== VIT_03s0038g03430 Expansin-like A2 in Vitis vinifera ==

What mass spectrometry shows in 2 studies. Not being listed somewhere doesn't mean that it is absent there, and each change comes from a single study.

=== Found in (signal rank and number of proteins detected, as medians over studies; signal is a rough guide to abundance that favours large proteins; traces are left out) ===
  berry skin; #460 of 940 (1 study)
  leaf petiole; #1100 of 3900 (1 study)
  berry skin (Vitis vinifera with Vitis berlandieri with Vitis riparia); #560 of 1000 (1 study)
  leaf petiole (Vitis vinifera with Grapevine red blotch virus); #1300 of 4000 (1 study)